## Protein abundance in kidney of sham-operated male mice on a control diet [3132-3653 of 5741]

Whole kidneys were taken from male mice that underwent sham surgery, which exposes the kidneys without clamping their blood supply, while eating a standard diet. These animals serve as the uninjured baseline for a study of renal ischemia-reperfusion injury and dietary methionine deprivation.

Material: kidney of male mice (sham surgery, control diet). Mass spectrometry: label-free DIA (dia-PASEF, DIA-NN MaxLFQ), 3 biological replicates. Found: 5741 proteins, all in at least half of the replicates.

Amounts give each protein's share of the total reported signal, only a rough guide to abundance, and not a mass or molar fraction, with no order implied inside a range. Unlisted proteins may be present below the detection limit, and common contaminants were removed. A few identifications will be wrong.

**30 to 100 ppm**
- Abca13
- Abcb1a
- Abcd1
- Abcf2
- Abhd3
- Acaca
- Acbd5
- Ada
- Adcy6
- Adipoq
- Adnp
- Adss1
- Agfg2
- Ago1
- Aimp2
- Akap8
- Aldh1a1
- Aldoc
- Alkbh5
- Amfr
- Ampd2
- Apip
- Aqr
- Arhgap18
- Arhgap5
- Arhgef12
- Arl1
- Arvcf
- Asb13
- Aspscr1
- Asrgl1
- Atg16l1
- Atg3
- Atp9b
- Bad
- Bax
- Bltp3b
- Bnip3
- Bsdc1
- Cab39l
- Camk1
- Carmil1
- Cars1
- Cars2
- Cbfb
- Cbr2
- Ccdc25
- Ccz1
- Cdc37l1
- Cdk4
- Cdk6
- Celf1
- Cfi
- Chmp6
- Clcn7
- Cmah
- Cnn1
- Colgalt1
- Commd4
- Commd7
- Cox17
- Cpsf2
- Crip2
- Csnk2a1
- Csnk2a2
- Cstf3
- Ctnnbl1
- Ctps2
- Cul4b
- Cutc
- Cyfip1
- Cyp4a14
- Dbn1
- Dctpp1
- Ddi2
- Ddx42
- Dennd1a
- Dennd4c
- Dhcr7
- Dhdds
- Dhx30
- Dis3
- Dlgap4
- Dnaja4
- Dnajb4
- Dnajc2
- Dnajc6
- Dnm3
- Dock8
- Dpm3
- Dpp8
- Dpt
- Dync2h1
- Efemp1
- Egflam
- Elmo3
- Elmod2
- Elp1
- Eml1
- Enpp1
- Esam
- Esyt2
- Exosc1
- Exosc2
- F13b
- F9
- Fam114a2
- Fam91a1
- Fblim1
- Fbln1
- Fcgr2
- Fdps
- Fen1
- Fermt3
- Fetub
- Fkbp8
- Fmnl3
- Fnbp1l
- Fuca2
- Gaa
- Gapvd1
- Gba1
- Gbp2
- Gbp7
- Gcc2
- Ggcx
- Gipc1
- Golga3
- Golga7
- Golph3l
- Gprc5c
- Gramd1b
- Gripap1
- Gsdmd
- Gsk3a
- Gtf2f2
- Gtf3c2
- Gtpbp1
- Guca2b
- Guf1
- H2-Aa
- Heatr3
- Hectd1
- Hhatl
- Hip1
- Hkdc1
- Hm13
- Hnrnpdl
- Hs1bp3
- Hsd17b2
- Hspa1l
- Hspa2
- Igf1r
- Ipo9
- Itih3
- Iws1
- Jagn1
- Khdrbs3
- Kif12
- Ktn1
- Larp4
- Ldb3
- Lin7a
- Lpgat1
- Lrrc1
- Lrrc19
- Lrrc8d
- Lrrfip2
- Lsm4
- Luc7l
- Macroh2a2
- Man1b1
- Map2k6
- Mapkapk2
- Mapkapk5
- Mbl1
- Mcrip2
- Met
- Mfap1a/Mfap1b
- Mfap2
- Mical3
- Mindy2
- Mms19
- Mob2
- Mocs3
- Mon2
- Mospd2
- Mov10
- Mras
- Mrpl20
- Mrpl44
- Mrpl49
- Mrps12
- Mrps16
- Mrto4
- Msi2
- Mtg1
- Mthfs
- Mtpap
- Mtr
- Mttp
- Mydgf
- Naa25
- Naalad2
- Nasp
- Necap1
- Nek7
- Nemf
- Nfia
- Nfib
- Ngly1
- Nox4
- Nudt5
- Nudt9
- Nup214
- Nxf1
- Ormdl3
- Osbpl11
- Oxa1l
- Pabpn1
- Pacs1
- Pald1
- Pars2
- Pcbd2
- Pcbp3
- Pcna
- Pea15
- Pex10
- Pex16
- Pgs1
- Pi4k2a
- Pi4kb
- Pigr
- Pik3c3
- Pkd2
- Pkn1
- Plcb3
- Plcd1
- Plekhb2
- Pnkd
- Pnpla6
- Ppig
- Ppl
- Ppox
- Ppp6r1
- Prkab1
- Prkci
- Prpf38b
- Prrc1
- Psmf1
- Ptgfrn
- Ptgr1
- Ptk2
- Ptrh2
- Pum1
- Pxmp2
- Qsox1
- Rab6b
- Rabep2
- Rad21
- Ralgapb
- Rbm15
- Rbm39
- Rcn3
- Rdh13
- Ripk1
- Rmc1
- Rnaseh2c
- Rnf20
- Rnf40
- Rock2
- Rp2
- Rpl35
- Rragd
- RTRAF
- Ruvbl1
- Safb2
- Scamp1
- Selenoo
- Selenos
- Sephs2
- Septin4
- Serinc1
- Serpind1
- Sestd1
- Sf1
- Sh2d4a
- Sh3yl1
- Sipa1l1
- Sirt2
- Slc16a4
- Slc17a1
- Slc22a22
- Slc25a19
- Slc27a1
- Slc27a4
- Slc5a3
- Slco4c1
- Sltm
- Smarca2
- Smarcb1
- Snap29
- Snap47
- Spint1
- Sptlc2
- Srrm1
- Srrm2
- Ssu72
- Stag1
- Stam
- Stat1
- Stat6
- Stau1
- Stim1
- Stk25
- Stk3
- Stk38
- Strn
- Stx5
- Swap70
- Sympk
- Tap2
- Tapbp
- Tcea1
- Terf2
- Thbd
- Thoc1
- Thtpa
- Thumpd3
- Thyn1
- Tial1
- Tmed3
- Tmed5
- Tmem143
- Tmem150a
- Tmem176a
- Tmem178a
- Tmem63b
- Tns3
- Tollip
- Top3b
- Trabd
- Trappc12
- Trappc6b
- Trappc9
- Trim25
- Trim47
- Trmt1
- Trmt112
- Trmt1l
- Trnt1
- Tspan33
- Tubg1
- Txlna
- Ubap2
- Ube2z
- Ube4a
- Ufd1
- Ufl1
- Ugt8
- Uqcc5
- Urb1
- Vps16
- Vps33b
- Vti1a
- Vti1b
- Wars2
- Washc2
- Wdfy3
- Wdr11
- Wdr20
- Wdr43
- Wdr77
- Wdr81
- Wipi2
- Xab2
- Xrn2
- Yipf6
- Zc3h13
- Zdhhc5
- Zmiz1
- Zpr1

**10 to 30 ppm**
- Acot7
- Acsl3
- Adck1
- Aip
- Ankrd13a
- Anks1a
- Anxa13
- Arfgap3
- Ascc3
- Ash2l
- Atg7
- B3gat3
- Bola2
- Carnmt1
- Cdk5rap3
- Cfd
- Chmp3
- Clasp1
- Clcn5
- Cldnd1
- Clns1a
- Cnn2
- Cnpy3
- Cpsf1
- Cyp2s1
- Daam2
- Dapk3
- Dbi
- Deptor
- Dpp9
- Dym
- Ears2
- Efhd1
- Elp2
- Emd
- Engase
- Enpp2
- Enpp4
- Ep300
- Epb42
- Exoc3
- Exosc9
- Fau
- Fpgs
- Fut9
- Fyco1
- Gabpa
- Gigyf2
- Golga5
- Gpc4
- Grcc10
- Gsk3b
- Hdgfl2
- Hectd3
- Hmbs
- Inpp5k
- Itpr2
- L3hypdh
- Limch1
- Lsp1
- Lsr
- Mb21d2
- Mff
- Mgat1
- Micu3
- Mlst8
- Mmrn2
- Mrc2
- Mtfr1
- Mtif3
- Mtmr12
- Naaa
- Ndufaf6
- Nsun2
- Nubp2
- Ociad2
- Osbpl2
- Ostf1
- Pank4
- Paox
- Pbx1
- Pdlim4
- Pef1
- Pgap1
- Pgm5
- Phax
- Pigt
- Plbd2
- Plekhg3
- Plrg1
- Plscr1
- Plxna4
- Polr2h
- Pycard
- Rab25
- Rbms1
- Rcn1
- Relch
- Retreg2
- Rpl36a
- Rptor
- Scarb2
- Scyl1
- Sdhaf4
- Sdsl
- Serpina6
- Skt
- Slc1a5
- Slc2a4
- Slc51b
- Slc6a8
- Slc7a8
- Snta1
- Snw1
- Son
- Sorl1
- Stbd1
- Stxbp1
- Supt6h
- Tfip11
- Them4
- Them6
- Thumpd1
- Tmem259
- Tmem87a
- Tmtc3
- Tom1
- Tom1l1
- Trim7
- Tsg101
- Ttc7a
- Ubr1
- Ubr2
- Vps18
- Vps28
- Vps39
- Washc1
- Wwtr1
- Xpo5
- Zcchc8